# C8a (Complement C8 alpha chain), Rattus norvegicus

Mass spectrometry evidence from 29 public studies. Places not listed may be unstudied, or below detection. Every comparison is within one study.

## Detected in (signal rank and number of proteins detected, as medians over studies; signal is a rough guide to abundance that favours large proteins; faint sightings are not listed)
* blood serum: no. 68 of 660 (2 studies, 43 to 93)
* blood plasma: no. 90 of 230 (3 studies, 83 to 92)
* cerebrospinal fluid: no. 200 of 990 (1 study)
* skin: no. 320 of 780 (1 study)
* bronchoalveolar lavage fluid: no. 430 of 1100 (1 study)
* heart left ventricle: no. 1400 of 3600 (2 studies, 1200 to 1600)
* right atrium: no. 2100 of 5700 (1 study)
* lung: no. 2400 of 7600 (2 studies, 2000 to 2700)
* spinal cord: no. 2400 of 7100 (1 study)
* heart: no. 1900 of 4500 (6 studies, 910 to 2800)
* neurointermediate lobe of pituitary: no. 2500 of 7400 (2 studies, 2100 to 2900)
* left atrium: no. 2200 of 5600 (1 study)
* cochlea: no. 1400 of 2000 (1 study)
* right ventricle: no. 2300 of 5300 (1 study)
* liver: no. 2200 of 3900 (6 studies, 1400 to 3400)
* left ventricle: no. 2600 of 5400 (1 study)
* heart primordium: no. 3900 of 7200 (1 study)
* primitive heart tube: no. 4300 of 7100 (1 study)

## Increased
* hearts of young Sprague-Dawley rats, males and females pooled | doxorubicin vs saline | 1.5-fold (n=6)
* left ventricular myocardium of adult male Sprague-Dawley rats | 4 h after 13.5 min ischemia-reperfusion vs early time point, without preconditioning | 1.9-fold (n=8)
* lung tissue of rats | 3 h after oleic acid vs before treatment | 3.9-fold (n=3)
* lung tissue of rats | 6 h after oleic acid vs before treatment | 3.2-fold (n=3)
* lung tissue of rats | 24 h after oleic acid vs before treatment | 1.9-fold (n=3)
* spinal cord of adult Sprague-Dawley rats | cryoapplication spinal cord injury site vs intact (15 h) | 8.3-fold (n=2)

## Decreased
* left ventricular myocardium of adult male Sprague-Dawley rats | ischemic preconditioning vs no preconditioning, 4 h after reperfusion from 13.5 min ischemia | 1.6-fold (n=8)